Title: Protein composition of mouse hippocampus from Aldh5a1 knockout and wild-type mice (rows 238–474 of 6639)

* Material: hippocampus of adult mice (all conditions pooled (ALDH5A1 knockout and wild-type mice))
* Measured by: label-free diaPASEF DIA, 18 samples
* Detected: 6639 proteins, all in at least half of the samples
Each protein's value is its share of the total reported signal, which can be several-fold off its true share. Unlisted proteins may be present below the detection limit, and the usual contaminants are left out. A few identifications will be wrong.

238. H1-1	0.074%
239. Lsamp	0.073%
240. Hint1	0.073%
241. Hnrnpl	0.073%
242. Gda	0.073%
243. Eif5a	0.073%
244. Sdha	0.072%
245. Stmn1	0.072%
246. Pacsin1	0.071%
247. Atp6v0a1	0.071%
248. Camkv	0.071%
249. Rps10	0.071%
250. Idh1	0.071%
251. Ppp3r1	0.071%
252. Gpm6b	0.07%
253. Cbr1	0.07%
254. Ptges3	0.07%
255. Atp1b2	0.07%
256. Ppp3cb	0.069%
257. Ap2b1	0.069%
258. Snap25	0.069%
259. Hnrnpd	0.069%
260. Syn2	0.069%
261. Prdx1	0.069%
262. Tubal3	0.068%
263. Vsnl1	0.068%
264. Rpl27a	0.068%
265. Rhoa	0.068%
266. Ahcyl2	0.068%
267. Arpc3	0.067%
268. Ndufs2	0.067%
269. Ppia	0.066%
270. Sucla2	0.066%
271. Otub1	0.065%
272. Rps3	0.065%
273. Glo1	0.065%
274. Dynll1	0.065%
275. Rpl8	0.065%
276. Ran	0.064%
277. Sptbn2	0.064%
278. Gprin1	0.064%
279. Rpl12	0.064%
280. Rrn3	0.063%
281. Synj1	0.063%
282. Rab14	0.062%
283. Eef1g	0.062%
284. Sh3bgrl3	0.062%
285. Oxct1	0.062%
286. Pdhb	0.062%
287. Fus	0.062%
288. Pgrmc1	0.062%
289. Aldoart1	0.061%, detected in 15 of 18
290. Rps9	0.061%
291. Eno3	0.061%, detected in 13 of 18
292. Ndufs1	0.06%
293. Ogdh	0.06%
294. Tufm	0.06%
295. Ncald	0.06%
296. Rps13	0.059%
297. Ppib	0.059%
298. Rps25	0.059%
299. Cox6c	0.059%
300. Apoa1	0.059%
301. Sod2	0.058%
302. Gstm7	0.058%
303. Atp5me	0.058%
304. Vamp3	0.058%
305. Phyhipl	0.057%
306. Pfkm	0.057%
307. Atp2a3	0.057%
308. Rab3a	0.057%
309. Pfn1	0.057%
310. Atox1	0.057%
311. Bcan	0.057%
312. Dlg2	0.057%
313. Cyc1	0.056%
314. Cct2	0.056%
315. Nptn	0.056%
316. Ap2s1	0.056%
317. Ndufc2	0.056%
318. Map4	0.056%
319. Arhgdia	0.055%
320. Uqcrfs1	0.055%
321. Rpl7a	0.055%
322. Ankrd24	0.054%
323. Mapre3	0.054%
324. Gstm5	0.054%
325. Cpne6	0.054%
326. Rab5c	0.054%
327. Cisd1	0.053%
328. Gpd2	0.053%
329. Arpc4	0.053%
330. Rhob	0.053%
331. Ctsb	0.052%
332. Fxyd6	0.052%
333. Cadps	0.052%
334. Camk2g	0.052%
335. Hnrnph2	0.051%
336. V9GXQ2	0.051%
337. Phb2	0.051%
338. Stxbp2	0.051%
339. Cmpk1	0.051%
340. Dmtn	0.051%
341. Nipsnap2	0.05%
342. Tpt1	0.05%
343. Dnajc11	0.05%
344. Uqcr10	0.05%
345. Acp1	0.05%
346. Cct8	0.05%
347. Vps35	0.05%
348. Rps15a	0.049%
349. Reep5	0.049%
350. Rpl13	0.049%
351. Mtco2	0.049%
352. Cyfip1	0.049%
353. Septin5	0.049%
354. Lancl1	0.048%
355. Srsf3	0.048%
356. Gm49601	0.048%
357. Map6	0.048%
358. Tagln3	0.048%
359. Rps18	0.048%
360. Vapa	0.047%
361. Rpl27	0.047%
362. Rps8	0.047%
363. Tcp1	0.047%
364. Uqcrb	0.047%
365. Cltb	0.047%
366. Arpc1a	0.047%
367. Add1	0.047%
368. Rpl15	0.047%
369. Pcsk1n	0.047%
370. Rab5a	0.046%
371. Rps11	0.046%
372. Arpc5	0.046%
373. Rap1a	0.045%
374. Cnrip1	0.045%
375. Pea15	0.045%
376. Fasn	0.045%
377. H1-5	0.045%
378. Stx1b	0.045%
379. Nfasc	0.045%
380. Ap2a2	0.045%
381. Srsf1	0.045%
382. Rufy3	0.045%
383. Rpl6	0.045%
384. Rab7a	0.045%
385. Actr1a	0.045%
386. Ndufv2	0.045%
387. Psma7	0.044%
388. Rabl3	0.044%
389. Napb	0.044%
390. Gm20441	0.044%
391. Rps19	0.044%
392. Rpl22	0.044%
393. Slc4a4	0.043%
394. Ube2d2	0.043%
395. Rpl3	0.043%
396. Rack1	0.043%
397. Tpm1	0.043%
398. Ncan	0.043%
399. Rps21	0.043%
400. Rab1a	0.043%
401. Plxna4	0.043%
402. Atp6v1c1	0.043%
403. Abracl	0.043%
404. Hmgb1	0.043%
405. Psap	0.043%
406. Pdha1	0.043%
407. Atp12a	0.043%, detected in 13 of 18
408. Ak1	0.042%
409. Matr3	0.042%
410. Phgdh	0.042%
411. Rph3a	0.042%
412. Rab2a	0.042%
413. Rpl10	0.042%
414. Hnrnpa0	0.042%
415. Sumo3	0.041%
416. Ddx5	0.041%
417. Dlst	0.041%
418. Sh3bgrl	0.041%
419. Anp32b	0.041%
420. Sfxn5	0.041%
421. Gna11	0.041%
422. H3-5/H3-3a	0.041%
423. Snap91	0.041%
424. Hspa12a	0.04%
425. Pafah1b2	0.04%
426. Ddx39b	0.04%
427. Rps2	0.04%
428. Immt	0.04%
429. Atp6v1e1	0.04%
430. Bdh1	0.04%
431. Samm50	0.04%
432. Ndufa13	0.04%
433. Cyrib	0.04%
434. Ndufv1	0.04%
435. Calb2	0.04%
436. Npepps	0.04%
437. Aldh2	0.04%
438. Cap2	0.04%
439. Ppp2r2a	0.04%
440. Rpl5	0.039%
441. Rab3c	0.039%
442. Ndufa9	0.039%
443. Stip1	0.039%
444. Slc6a11	0.039%
445. Pygm	0.039%
446. Atp5pf	0.039%
447. Ank2	0.039%
448. Cndp2	0.039%
449. Ppp1ca	0.039%
450. Prrt2	0.039%
451. Cyfip2	0.039%
452. Cct6a	0.039%
453. P4hb	0.039%
454. Tardbp	0.038%
455. Acot7	0.038%
456. Hspa4	0.038%
457. Nup85	0.038%
458. Asrgl1	0.038%
459. Sfpq	0.038%
460. Rap1gds1	0.038%
461. Psma5	0.038%
462. Tnc	0.038%
463. Vamp1	0.038%
464. Psma6	0.038%
465. Capza2	0.038%
466. Srcin1	0.038%
467. Hopx	0.037%, detected in 14 of 18
468. Slc6a1	0.037%
469. Pygb	0.037%
470. Khsrp	0.037%
471. Cadm2	0.037%
472. Ndufa10	0.037%
473. Tppp	0.037%
474. Kif5c	0.037%